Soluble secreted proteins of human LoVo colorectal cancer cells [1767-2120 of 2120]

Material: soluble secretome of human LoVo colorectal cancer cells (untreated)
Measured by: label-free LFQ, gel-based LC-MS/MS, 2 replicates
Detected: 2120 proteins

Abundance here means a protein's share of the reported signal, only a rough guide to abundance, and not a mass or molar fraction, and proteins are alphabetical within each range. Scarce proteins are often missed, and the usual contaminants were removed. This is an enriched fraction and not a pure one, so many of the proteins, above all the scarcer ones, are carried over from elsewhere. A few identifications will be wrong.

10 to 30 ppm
ACOX1 (Peroxisomal acyl-coenzyme A oxidase 1): annotated in: peroxisome; ADA (Adenosine deaminase): annotated in: cell membrane and cell junction; AFDN (Afadin): annotated in: cell junction and adherens junction; BABAM2 (BRISC and BRCA1-A complex member 2): annotated in: cytoplasm and nucleus; BCAS2 (Pre-mRNA-splicing factor SPF27): annotated in: nucleus and nucleolus; BCLAF1 (Bcl-2-associated transcription factor 1): annotated in: cytoplasm and nucleus; BUD31 (Protein BUD31 homolog): annotated in: nucleus; BYSL (Bystin): annotated in: cytoplasm and nucleus; CAMSAP3 (Calmodulin-regulated spectrin-associated protein 3): annotated in: cytoplasm and cytoskeleton; CFAP20 (Cilia- and flagella-associated protein 20): annotated in: nucleus and cytoplasm; CHST14 (Carbohydrate sulfotransferase 14): annotated in: Golgi; CLIC3 (Chloride intracellular channel protein 3): annotated in: nucleus and membrane; CNOT9 (CCR4-NOT transcription complex subunit 9): annotated in: nucleus and cytoplasm; DCTN4 (Dynactin subunit 4): annotated in: cytoplasm and cytoskeleton; ELP1 (Elongator complex protein 1): annotated in: cytoplasm and nucleus; EPN1 (Epsin-1): annotated in: cytoplasm and cell membrane; EXOSC1 (Exosome complex component CSL4): annotated in: nucleus and nucleolus; FAS (Tumor necrosis factor receptor superfamily member 6): annotated in: cell membrane and membrane raft; FIP1L1 (Pre-mRNA 3'-end-processing factor FIP1): annotated in: nucleus; GET3 (ATPase GET3): annotated in: cytoplasm and endoplasmic reticulum; HS6ST2 (Heparan-sulfate 6-O-sulfotransferase 2): annotated in: membrane; IPO11 (Importin-11): annotated in: cytoplasm and nucleus.
KYAT3 (Kynurenine--oxoglutarate transaminase 3); LANCL1 (Glutathione S-transferase LANCL1): annotated in: cytoplasm and cell membrane; LYPLAL1 (Lysophospholipase-like protein 1): annotated in: cytoplasm and cytosol; MAD1L1 (Mitotic spindle assembly checkpoint protein MAD1): annotated in: nucleus and chromosome; METTL26 (Methyltransferase-like 26); MGAT4B (Alpha-1,3-mannosyl-glycoprotein 4-beta-N-acetylglucosaminyltransferase B): annotated in: Golgi; MUC2 (Mucin-2): annotated in: secreted; MVD (Diphosphomevalonate decarboxylase): annotated in: cytoplasm; OVCA2 (Esterase OVCA2); PAK1 (Serine/threonine-protein kinase PAK 1): annotated in: cytoplasm and cell junction; PARVA (Alpha-parvin): annotated in: cell junction and focal adhesion; PBDC1 (Protein PBDC1); PFKM (ATP-dependent 6-phosphofructokinase, muscle type): annotated in: cytoplasm; PHF14 (PHD finger protein 14): annotated in: nucleus and chromosome; POLDIP2 (Polymerase delta-interacting protein 2): annotated in: mitochondrion and nucleus; PREPL (Prolyl endopeptidase-like): annotated in: cytoplasm and cytosol; PTK2 (Focal adhesion kinase 1): annotated in: cell junction and focal adhesion; PTPRU (Receptor-type tyrosine-protein phosphatase U): annotated in: cell junction and cell membrane; RAB8A (Ras-related protein Rab-8A): annotated in: cell membrane and Golgi; RABEPK (Rab9 effector protein with kelch motifs): annotated in: cytoplasm and endosome membrane; RANBP2/RGPD5/RGPD8/… (E3 SUMO-protein ligase RanBP2): annotated in: nucleus and nuclear pore complex; RBM26 (RNA-binding protein 26).
RNMT (mRNA cap guanine-N(7) methyltransferase): annotated in: nucleus; RPP40 (Ribonuclease P protein subunit p40): annotated in: nucleus and nucleolus; RRM1 (Ribonucleoside-diphosphate reductase large subunit): annotated in: cytoplasm; SEC23IP (SEC23-interacting protein): annotated in: cytoplasmic vesicle and copii-coated vesicle membrane; SGCE (Epsilon-sarcoglycan): annotated in: cell membrane and sarcolemma; SORT1 (Sortilin): annotated in: Golgi and endosome membrane; SPOCK1/SPOCK3 (Testican-1): annotated in: secreted and extracellular space; STX7 (Syntaxin-7): annotated in: early endosome membrane; SYNGR2 (Synaptogyrin-2): annotated in: cytoplasmic vesicle membrane and cytoplasmic vesicle; TIMM13 (Mitochondrial import inner membrane translocase subunit Tim13): annotated in: mitochondrion; TLN2 (Talin-2): annotated in: cytoplasm and cell junction; TNFRSF21 (Tumor necrosis factor receptor superfamily member 21): annotated in: cell membrane; TRNT1 (CCA tRNA nucleotidyltransferase 1, mitochondrial): annotated in: mitochondrion and cytoplasm; TXLNA (Alpha-taxilin); UNC119B/UNC119 (Protein unc-119 homolog B): annotated in: cell projection and cilium; USP15 (Ubiquitin carboxyl-terminal hydrolase 15): annotated in: cytoplasm and nucleus; WFS1 (Wolframin): annotated in: endoplasmic reticulum and cytoplasmic vesicle.

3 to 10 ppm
ABLIM1 (Actin-binding LIM protein 1): annotated in: cytoplasm and cytoskeleton; ABRAXAS2 (BRISC complex subunit Abraxas 2): annotated in: cytoplasm and nucleus; ADPGK (ADP-dependent glucokinase): annotated in: secreted; AGFG1/AGFG2 (Arf-GAP domain and FG repeat-containing protein 1): annotated in: nucleus and cytoplasmic vesicle; AGMAT (Guanidino acid hydrolase, mitochondrial): annotated in: mitochondrion; ALAD (Delta-aminolevulinic acid dehydratase): annotated in: cytoplasm and cytosol; ANKFY1 (Rabankyrin-5): annotated in: cytoplasm and endosome membrane; ANXA10 (Annexin A10); AP1G2 (AP-1 complex subunit gamma-like 2): annotated in: Golgi and cytoplasmic vesicle membrane; AP3D1 (AP-3 complex subunit delta-1): annotated in: cytoplasm and Golgi; APPL1 (DCC-interacting protein 13-alpha): annotated in: early endosome membrane and nucleus; ARF6 (ADP-ribosylation factor 6): annotated in: cytoplasm and cytosol; ARFGAP2 (ADP-ribosylation factor GTPase-activating protein 2): annotated in: cytoplasm and Golgi; ARHGEF7/ARHGEF6 (Rho guanine nucleotide exchange factor 7): annotated in: cell junction and focal adhesion; ARID1A (AT-rich interactive domain-containing protein 1A): annotated in: nucleus.
ARL3 (ADP-ribosylation factor-like protein 3): annotated in: Golgi and cytoplasm; ARMC10 (Armadillo repeat-containing protein 10): annotated in: endoplasmic reticulum and mitochondrion; ARPIN (Arpin): annotated in: cell projection and lamellipodium; ARRDC1 (Arrestin domain-containing protein 1): annotated in: cell membrane; ARSA (Arylsulfatase A): annotated in: endoplasmic reticulum and lysosome; ASPH (Aspartyl/asparaginyl beta-hydroxylase): annotated in: endoplasmic reticulum and sarcoplasmic reticulum membrane; ATG5 (Autophagy protein 5): annotated in: cytoplasm and preautophagosomal structure membrane; ATXN2L (Ataxin-2-like protein): annotated in: membrane and cytoplasm; B3GALT6 (Beta-1,3-galactosyltransferase 6): annotated in: Golgi; BABAM1 (BRISC and BRCA1-A complex member 1): annotated in: cytoplasm and nucleus; BAIAP2L1 (BAR/IMD domain-containing adapter protein 2-like 1): annotated in: cytoplasm and cytoskeleton; BID (BH3-interacting domain death agonist): annotated in: cytoplasm and mitochondrion; BUD23 (18S rRNA (guanine-N(7))-methyltransferase): annotated in: nucleus and nucleoplasm; C5orf22 (UPF0489 protein C5orf22); CACHD1 (VWFA and cache domain-containing protein 1): annotated in: membrane.
CARMIL1 (F-actin-uncapping protein LRRC16A): annotated in: cytoplasm and cytoskeleton; CCAR1 (Cell division cycle and apoptosis regulator protein 1): annotated in: cytoplasm and perinuclear region; CCDC80 (Coiled-coil domain-containing protein 80): annotated in: secreted and extracellular space; CCS (Copper chaperone for superoxide dismutase): annotated in: cytoplasm; CDC5L (Cell division cycle 5-like protein): annotated in: nucleus and cytoplasm; CDK5RAP3 (CDK5 regulatory subunit-associated protein 3): annotated in: endoplasmic reticulum and cytoplasm; CFL2 (Cofilin-2): annotated in: nucleus and cytoplasm; CIAO2B (Cytosolic iron-sulfur assembly component 2B): annotated in: nucleus and cytoplasm; CLPB (Mitochondrial disaggregase): annotated in: mitochondrion; CRYZL1 (Quinone oxidoreductase-like protein 1): annotated in: early endosome; CSNK1G3 (Casein kinase I isoform gamma-3): annotated in: cytoplasm; CSNK2A1/CSNK2A3 (Casein kinase II subunit alpha): annotated in: nucleus; CTBP2 (C-terminal-binding protein 2): annotated in: nucleus and synapse; CUL4A (Cullin-4A); CUL5 (Cullin-5): annotated in: nucleus.
CWC27 (Spliceosome-associated protein CWC27 homolog): annotated in: nucleus; CWF19L1 (CWF19-like protein 1); CXCL1 (Growth-regulated alpha protein): annotated in: secreted; DCTN3 (Dynactin subunit 3): annotated in: cytoplasm and cytoskeleton; DENND10/DENND10P1 (DENN domain-containing protein 10): annotated in: late endosome; DERA (Deoxyribose-phosphate aldolase): annotated in: cytoplasm and cytoplasmic granule; DLST (Dihydrolipoyllysine-residue succinyltransferase component of 2-oxoglutarate dehydrogenase complex, mitochondrial): annotated in: mitochondrion and nucleus; DNAAF10 (Dynein axonemal assembly factor 10): annotated in: dynein axonemal particle; DNAJC7 (DnaJ homolog subfamily C member 7): annotated in: cytoplasm and nucleus; DNMT1 (DNA (cytosine-5)-methyltransferase 1): annotated in: nucleus; DPY30 (Protein dpy-30 homolog): annotated in: nucleus and Golgi; DR1 (Protein Dr1): annotated in: nucleus; DRAP1 (Dr1-associated corepressor): annotated in: nucleus; DYNC1I2 (Cytoplasmic dynein 1 intermediate chain 2): annotated in: cytoplasm and cytoskeleton; DYNC1LI1 (Cytoplasmic dynein 1 light intermediate chain 1): annotated in: cytoplasm and chromosome.
ECHDC1 (Ethylmalonyl-CoA decarboxylase): annotated in: cytoplasm and cytosol; ECPAS (Proteasome adapter and scaffold protein ECM29): annotated in: endoplasmic reticulum and endosome; EIF1AD (Probable RNA-binding protein EIF1AD): annotated in: nucleus; ENDOD1 (Endonuclease domain-containing 1 protein): annotated in: secreted; EPB41L1 (Band 4.1-like protein 1): annotated in: cytoplasm and cytoskeleton; EPN2 (Epsin-2): annotated in: cytoplasm and cytoplasmic vesicle; EPPK1 (Epiplakin): annotated in: cytoplasm and cytoskeleton; EPS15 (Epidermal growth factor receptor substrate 15): annotated in: cytoplasm and cell membrane; EPS15L1 (Epidermal growth factor receptor substrate 15-like 1): annotated in: cell membrane and nucleus; ERC1/ERC2 (ELKS/Rab6-interacting/CAST family member 1): annotated in: cytoplasm and cytoskeleton; ETFA (Electron transfer flavoprotein subunit alpha, mitochondrial): annotated in: mitochondrion; EXOSC6 (Exosome complex component MTR3): annotated in: cytoplasm and nucleus; FAF1 (FAS-associated factor 1): annotated in: nucleus; FAM98B (Protein FAM98B): annotated in: nucleus and cytoplasm; FERMT1 (Fermitin family homolog 1): annotated in: cytoplasm and cytoskeleton.
FUT4 (Alpha-(1,3)-fucosyltransferase 4): annotated in: Golgi; FXR1 (RNA-binding protein FXR1): annotated in: cytoplasm and cytoplasmic ribonucleoprotein granule; GABARAPL2 (Gamma-aminobutyric acid receptor-associated protein-like 2): annotated in: cytoplasmic vesicle and autophagosome; GALNT3 (Polypeptide N-acetylgalactosaminyltransferase 3): annotated in: Golgi; GATD1 (Glutamine amidotransferase-like class 1 domain-containing protein 1): annotated in: secreted and early endosome; GBA1 (Lysosomal acid glucosylceramidase): annotated in: lysosome; GGPS1 (Geranylgeranyl pyrophosphate synthase): annotated in: cytoplasm and perinuclear region; GIT1/GIT2 (ARF GTPase-activating protein GIT1): annotated in: cytoplasm and synapse; GMPPB (Mannose-1-phosphate guanylyltransferase catalytic subunit beta): annotated in: cytoplasm; GORASP2 (Golgi reassembly-stacking protein 2): annotated in: Golgi and endoplasmic reticulum; GOSR1 (Golgi SNAP receptor complex member 1): annotated in: Golgi; GPD1L (Glycerol-3-phosphate dehydrogenase 1-like protein): annotated in: cytoplasm; GPRC5A (Retinoic acid-induced protein 3): annotated in: cell membrane and cytoplasmic vesicle membrane; GSK3B (Glycogen synthase kinase-3 beta): annotated in: cytoplasm and nucleus; H1-10 (Histone H1.10): annotated in: nucleus and chromosome.
HACD3 (Very-long-chain (3R)-3-hydroxyacyl-CoA dehydratase 3): annotated in: endoplasmic reticulum; HARS2 (Histidine--tRNA ligase, mitochondrial): annotated in: mitochondrion; HEXIM1 (Protein HEXIM1): annotated in: nucleus and cytoplasm; HIKESHI (Protein Hikeshi): annotated in: cytoplasm and cytosol; HIP1R (Huntingtin-interacting protein 1-related protein): annotated in: cytoplasm and perinuclear region; HLCS (Biotin--protein ligase): annotated in: cytoplasm and mitochondrion; HMOX2 (Heme oxygenase 2): annotated in: microsome membrane and endoplasmic reticulum; HRAS (GTPase HRas): annotated in: cell membrane and Golgi; ICAM2 (Intercellular adhesion molecule 2): annotated in: membrane and cell projection; IGF2BP2 (Insulin-like growth factor 2 mRNA-binding protein 2): annotated in: nucleus and cytoplasm; IMPA2 (Inositol monophosphatase 2): annotated in: cytoplasm; INTS14 (Integrator complex subunit 14): annotated in: nucleus; IRF2BP2 (Interferon regulatory factor 2-binding protein 2): annotated in: cytoplasm and nucleus; IRF3 (Interferon regulatory factor 3): annotated in: cytoplasm and nucleus; IRF6 (Interferon regulatory factor 6): annotated in: nucleus and cytoplasm.
ISOC2 (Isochorismatase domain-containing protein 2): annotated in: cytoplasm and nucleus; KHK (Ketohexokinase); KPNA1 (Importin subunit alpha-5): annotated in: cytoplasm and nucleus; KPNA6/KPNA5 (Importin subunit alpha-7); LAGE3 (EKC/KEOPS complex subunit LAGE3): annotated in: cytoplasm and nucleus; LAMTOR5 (Ragulator complex protein LAMTOR5): annotated in: lysosome and cytoplasm; LHPP (Phospholysine phosphohistidine inorganic pyrophosphate phosphatase): annotated in: cytoplasm and nucleus; LMO7 (LIM domain only protein 7); LRP8 (Low-density lipoprotein receptor-related protein 8): annotated in: cell membrane and secreted; LSM1 (U6 snRNA-associated Sm-like protein LSm1): annotated in: cytoplasm and p-body; LSM14A (Protein LSM14 homolog A): annotated in: cytoplasm and p-body; LUC7L (Putative RNA-binding protein Luc7-like 1); LUM (Lumican): annotated in: secreted and extracellular space; MACF1 (Microtubule-actin cross-linking factor 1, isoforms 1/2/3/4/5): annotated in: cytoplasm and cytoskeleton; MAGOH (Protein mago nashi homolog): annotated in: nucleus and cytoplasm.
MCCC2 (Methylcrotonoyl-CoA carboxylase beta chain, mitochondrial): annotated in: mitochondrion; ME2 (NAD-dependent malic enzyme, mitochondrial): annotated in: mitochondrion; MMAB (Corrinoid adenosyltransferase MMAB): annotated in: mitochondrion; MORF4L2 (Mortality factor 4-like protein 2): annotated in: nucleus; MOV10 (Helicase MOV-10): annotated in: cytoplasm and p-body; MPRIP (Myosin phosphatase Rho-interacting protein): annotated in: cytoplasm and cytoskeleton; MRGBP (MRG/MORF4L-binding protein): annotated in: nucleus; MTA2 (Metastasis-associated protein MTA2): annotated in: nucleus; MVB12A (Multivesicular body subunit 12A): annotated in: cytoplasm and nucleus; MYCBP (c-Myc-binding protein): annotated in: cytoplasm and nucleus; MYO18A (Unconventional myosin-XVIIIa): annotated in: Golgi and cytoplasm; MYO5B (Unconventional myosin-Vb): annotated in: cytoplasm; NAGLU (Alpha-N-acetylglucosaminidase): annotated in: lysosome; NANP (N-acylneuraminate-9-phosphatase); NAPG (Gamma-soluble NSF attachment protein): annotated in: membrane and Golgi.
NAXD (ATP-dependent (S)-NAD(P)H-hydrate dehydratase): annotated in: mitochondrion; NCOA5 (Nuclear receptor coactivator 5): annotated in: nucleus; NECTIN1 (Nectin-1): annotated in: cell membrane and cell junction; NELFA (Negative elongation factor A): annotated in: nucleus; NMD3 (60S ribosomal export protein NMD3): annotated in: cytoplasm and nucleus; NOP56 (Nucleolar protein 56): annotated in: nucleus and nucleolus; NPLOC4 (Nuclear protein localization protein 4 homolog): annotated in: cytoplasm and cytosol; NT5C2 (Cytosolic purine 5'-nucleotidase): annotated in: cytoplasm and cytosol; NT5C3A (Cytosolic 5'-nucleotidase 3A): annotated in: cytoplasm and endoplasmic reticulum; NT5C3B (7-methylguanosine phosphate-specific 5'-nucleotidase): annotated in: cytoplasm; NTMT1 (N-terminal Xaa-Pro-Lys N-methyltransferase 1): annotated in: nucleus; NUDCD3 (NudC domain-containing protein 3); NUDT14 (Uridine diphosphate glucose pyrophosphatase NUDT14): annotated in: cytoplasm; NUDT16 (U8 snoRNA-decapping enzyme): annotated in: nucleus and nucleoplasm; NUDT16L1 (Tudor-interacting repair regulator protein): annotated in: nucleus.
NUDT2 (Bis(5'-nucleosyl)-tetraphosphatase [asymmetrical]); NUP214 (Nuclear pore complex protein Nup214): annotated in: nucleus and nuclear pore complex; NUP54 (Nucleoporin p54): annotated in: nucleus and nuclear pore complex; NUP88 (Nuclear pore complex protein Nup88): annotated in: nucleus and nuclear pore complex; NUP98 (Nuclear pore complex protein Nup98-Nup96): annotated in: nucleus and nuclear pore complex; OGFOD1 (Prolyl 3-hydroxylase OGFOD1): annotated in: cytoplasm and nucleus; OGFR (Opioid growth factor receptor): annotated in: cytoplasm and nucleus; OPLAH (5-oxoprolinase): annotated in: cytoplasm and cytosol; OXSM (3-oxoacyl-[acyl-carrier-protein] synthase, mitochondrial): annotated in: mitochondrion; PADI1 (Protein-arginine deiminase type-1): annotated in: cytoplasm; PAPSS1 (Bifunctional 3'-phosphoadenosine 5'-phosphosulfate synthase 1); PAWR (PRKC apoptosis WT1 regulator protein): annotated in: cytoplasm and nucleus; PCYT1A/PCYT1B (Choline-phosphate cytidylyltransferase A): annotated in: cytoplasm and cytosol; PDE12 (2',5'-phosphodiesterase 12): annotated in: mitochondrion; PDE6D (Retinal rod rhodopsin-sensitive cGMP 3',5'-cyclic phosphodiesterase subunit delta): annotated in: cytoplasm and cytosol.
PDS5A (Sister chromatid cohesion protein PDS5 homolog A): annotated in: nucleus; PEA15 (Astrocytic phosphoprotein PEA-15): annotated in: cytoplasm; PGRMC2 (Membrane-associated progesterone receptor component 2): annotated in: membrane and nucleus; PHAX (Phosphorylated adapter RNA export protein): annotated in: nucleus and nucleoplasm; PML (Protein PML): annotated in: nucleus and nucleoplasm; POGLUT3 (Protein O-glucosyltransferase 3): annotated in: endoplasmic reticulum; POLDIP3 (Polymerase delta-interacting protein 3): annotated in: nucleus and cytoplasm; POMP (Proteasome maturation protein): annotated in: cytoplasm and cytosol; PPCDC (Phosphopantothenoylcysteine decarboxylase); PPM1B (Protein phosphatase 1B): annotated in: cytoplasm and cytosol; PPP2R5D (Serine/threonine-protein phosphatase 2A 56 kDa regulatory subunit delta isoform): annotated in: cytoplasm and nucleus; PRKAR1A (cAMP-dependent protein kinase type I-alpha regulatory subunit): annotated in: cell membrane; PRPF3 (U4/U6 small nuclear ribonucleoprotein Prp3): annotated in: nucleus; PRTFDC1 (Phosphoribosyltransferase domain-containing protein 1); PTBP3 (Polypyrimidine tract-binding protein 3).
PTPRJ (Receptor-type tyrosine-protein phosphatase eta): annotated in: cell membrane and cell projection; PUDP (Pseudouridine-5'-phosphatase); PYCR3 (Pyrroline-5-carboxylate reductase 3): annotated in: cytoplasm; RAB5B (Ras-related protein Rab-5B): annotated in: cell membrane and early endosome membrane; RABEP1 (Rab GTPase-binding effector protein 1): annotated in: cytoplasm and early endosome; RABGAP1/RABGAP1L (Rab GTPase-activating protein 1): annotated in: cytoplasm and cytosol; RAP1A (Ras-related protein Rap-1A): annotated in: cell membrane and cytoplasm; RBM15/RBM15B (RNA-binding protein 15): annotated in: nucleus and nucleoplasm; RBM39 (RNA-binding protein 39): annotated in: nucleus; RGMB (Repulsive guidance molecule B): annotated in: cell membrane and membrane raft; RIOX2 (Ribosomal oxygenase 2): annotated in: nucleus and nucleolus; RMDN1 (Regulator of microtubule dynamics protein 1): annotated in: cytoplasm and cytoskeleton; ROCK2 (Rho-associated protein kinase 2): annotated in: cytoplasm and cell membrane; RPL6 (Large ribosomal subunit protein eL6): annotated in: cytoplasm and cytosol; RTCA (RNA 3'-terminal phosphate cyclase): annotated in: nucleus and nucleoplasm.
SCFD1 (Sec1 family domain-containing protein 1): annotated in: cytoplasm and endoplasmic reticulum; SCLY (Selenocysteine lyase): annotated in: cytoplasm and cytosol; SDF2 (Stromal cell-derived factor 2): annotated in: secreted; SEC24B (Protein transport protein Sec24B): annotated in: cytoplasmic vesicle and copii-coated vesicle membrane; SEMA4C (Semaphorin-4C): annotated in: postsynaptic density membrane and cytoplasmic vesicle; SEMA4D (Semaphorin-4D): annotated in: cell membrane; SEMA7A (Semaphorin-7A): annotated in: cell membrane; SEPTIN10 (Septin-10): annotated in: cytoplasm and cytoskeleton; SETD3 (Actin-histidine N-methyltransferase): annotated in: cytoplasm and nucleus; SGSH (N-sulphoglucosamine sulphohydrolase): annotated in: lysosome; SH2D4A (SH2 domain-containing protein 4A): annotated in: cytoplasm; SHOC2 (Leucine-rich repeat protein SHOC-2): annotated in: cytoplasm and nucleus; SHTN1 (Shootin-1): annotated in: perikaryon and cell projection; SKIC8 (Superkiller complex protein 8): annotated in: nucleus and cytoplasm; SLIRP (SRA stem-loop-interacting RNA-binding protein, mitochondrial): annotated in: mitochondrion and nucleus.
SLTM (SAFB-like transcription modulator): annotated in: nucleus; SMARCB1 (SWI/SNF-related matrix-associated actin-dependent regulator of chromatin subfamily B member 1): annotated in: nucleus; SMARCE1 (SWI/SNF-related matrix-associated actin-dependent regulator of chromatin subfamily E member 1): annotated in: nucleus; SMC2 (Structural maintenance of chromosomes protein 2): annotated in: nucleus and cytoplasm; SPRYD4 (SPRY domain-containing protein 4); SRP19 (Signal recognition particle 19 kDa protein): annotated in: cytoplasm and nucleus; SRXN1 (Sulfiredoxin-1): annotated in: cytoplasm; STAG1 (Cohesin subunit SA-1): annotated in: nucleus and chromosome; STRN3 (Striatin-3): annotated in: cytoplasm and membrane; STX12 (Syntaxin-12): annotated in: endosome membrane and Golgi; TFAM (Transcription factor A, mitochondrial): annotated in: mitochondrion; TGOLN2 (Trans-Golgi network integral membrane protein 2): annotated in: cell membrane and Golgi; TIA1 (Cytotoxic granule associated RNA binding protein TIA1): annotated in: nucleus and cytoplasm; TLE3 (Transducin-like enhancer protein 3): annotated in: nucleus; TMED4 (Transmembrane emp24 domain-containing protein 4): annotated in: endoplasmic reticulum.
TMEM106B (Transmembrane protein 106B): annotated in: late endosome membrane and lysosome; TNFRSF1A (Tumor necrosis factor receptor superfamily member 1A): annotated in: cell membrane and Golgi; TPRKB (EKC/KEOPS complex subunit TPRKB): annotated in: cytoplasm and cytosol; TRA2B (Transformer-2 protein homolog beta): annotated in: nucleus; TRIM2/TRIM3 (Tripartite motif-containing protein 2): annotated in: cytoplasm; TRMT1 (tRNA (guanine(26)-N(2))-dimethyltransferase): annotated in: mitochondrion and nucleus; TUBA4A (Tubulin alpha-4A chain): annotated in: cytoplasm and cytoskeleton; U2SURP (U2 snRNP-associated SURP motif-containing protein): annotated in: nucleus; UBE2A (Ubiquitin-conjugating enzyme E2 A): annotated in: late endosome and lysosome; UBE2H (Ubiquitin-conjugating enzyme E2 H); UFM1 (Ubiquitin-fold modifier 1): annotated in: nucleus and cytoplasm; USP8 (Ubiquitin carboxyl-terminal hydrolase 8): annotated in: cytoplasm and nucleus; UTP18 (U3 small nucleolar RNA-associated protein 18 homolog): annotated in: nucleus and nucleolus; UTS2B (Urotensin-2B): annotated in: secreted; WDR18 (WD repeat-containing protein 18): annotated in: nucleus and nucleolus.
WTAP (Pre-mRNA-splicing regulator WTAP): annotated in: nucleus and nucleoplasm; XPO7 (Exportin-7): annotated in: cytoplasm and nucleus; XRCC4 (DNA repair protein XRCC4): annotated in: nucleus and chromosome; ZFPL1 (Zinc finger protein-like 1): annotated in: Golgi.

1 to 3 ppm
AGO3 (Protein argonaute-3): annotated in: cytoplasm and p-body; ANGPT1 (Angiopoietin-1): annotated in: secreted; ARHGAP27 (Rho GTPase-activating protein 27): annotated in: cytoplasm and membrane; BLOC1S1 (Biogenesis of lysosome-related organelles complex 1 subunit 1): annotated in: mitochondrion and cytoplasm; COMMD9 (COMM domain-containing protein 9): annotated in: nucleus and cytoplasmic vesicle; DCUN1D5 (DCN1-like protein 5): annotated in: nucleus and cytoplasm; DNAJC10 (DnaJ homolog subfamily C member 10): annotated in: endoplasmic reticulum; DNMT3B (DNA (cytosine-5)-methyltransferase 3B): annotated in: nucleus; FLRT3/FLRT1 (Leucine-rich repeat transmembrane protein FLRT3): annotated in: cell membrane and presynaptic cell membrane; GATAD2A (Transcriptional repressor p66-alpha): annotated in: nucleus and chromosome; GPN1 (GPN-loop GTPase 1): annotated in: cytoplasm and nucleus.
GSKIP (GSK3B-interacting protein): annotated in: cytoplasm and nucleus; HSD17B10 (3-hydroxyacyl-CoA dehydrogenase type-2): annotated in: mitochondrion; MANSC1 (MANSC domain-containing protein 1): annotated in: membrane; MOCOS (Molybdenum cofactor sulfurase); MSI2 (RNA-binding protein Musashi homolog 2): annotated in: cytoplasm; NCK1 (SH2/SH3 adapter protein NCK1): annotated in: cytoplasm and endoplasmic reticulum; NDUFS1 (NADH-ubiquinone oxidoreductase 75 kDa subunit, mitochondrial): annotated in: mitochondrion; NRP2 (Neuropilin-2): annotated in: membrane and secreted; OSBPL9 (Oxysterol-binding protein-related protein 9): annotated in: late endosome membrane and Golgi; POP7 (Ribonuclease P protein subunit p20): annotated in: nucleus and nucleolus; RGS10 (Regulator of G-protein signaling 10): annotated in: cytoplasm and cytosol.
RIPK1 (Receptor-interacting serine/threonine-protein kinase 1): annotated in: cytoplasm and cell membrane; RPP25 (Ribonuclease P protein subunit p25): annotated in: nucleus and nucleolus; SAMD12 (Sterile alpha motif domain-containing protein 12); SBSPON (Somatomedin-B and thrombospondin type-1 domain-containing protein): annotated in: secreted and extracellular space; SIRT5 (NAD-dependent protein deacylase sirtuin-5, mitochondrial): annotated in: mitochondrion and cytoplasm; SMNDC1 (Survival of motor neuron-related-splicing factor 30): annotated in: nucleus and cajal body; SRP72 (Signal recognition particle subunit SRP72): annotated in: cytoplasm and endoplasmic reticulum; ST6GALNAC1 (Alpha-N-acetylgalactosaminide alpha-2,6-sialyltransferase 1): annotated in: Golgi; STX5 (Syntaxin-5): annotated in: endoplasmic reticulum and Golgi; TMEM109 (Voltage-gated monoatomic cation channel TMEM109): annotated in: nucleus and endoplasmic reticulum; WDSUB1 (WD repeat, SAM and U-box domain-containing protein 1).
YAF2 (YY1-associated factor 2): annotated in: nucleus.

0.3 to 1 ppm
ACBD5 (Acyl-CoA-binding domain-containing protein 5): annotated in: peroxisome; ATG7 (Ubiquitin-like modifier-activating enzyme ATG7): annotated in: cytoplasm and preautophagosomal structure; B4GALNT1 (Beta-1,4 N-acetylgalactosaminyltransferase 1): annotated in: Golgi; BCL2L1 (Bcl-2-like protein 1): annotated in: mitochondrion and cytoplasmic vesicle; IDH3A (Isocitrate dehydrogenase [NAD] subunit alpha, mitochondrial): annotated in: mitochondrion; IRF2BP1 (Interferon regulatory factor 2-binding protein 1): annotated in: nucleus; NOL11 (Nucleolar protein 11): annotated in: nucleus and nucleolus; NT5DC3 (5'-nucleotidase domain-containing protein 3); PRADC1 (Protease-associated domain-containing protein 1): annotated in: secreted; PSME3IP1 (PSME3-interacting protein): annotated in: nucleus; THBS2 (Thrombospondin-2); TIMM8B (Mitochondrial import inner membrane translocase subunit Tim8 B): annotated in: mitochondrion; TXNDC16 (Thioredoxin domain-containing protein 16): annotated in: secreted and endoplasmic reticulum; URI1 (Unconventional prefoldin RPB5 interactor 1): annotated in: nucleus and cytoplasm.

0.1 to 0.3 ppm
PLEKHA1 (Pleckstrin homology domain-containing family A member 1): annotated in: cytoplasm and cell membrane.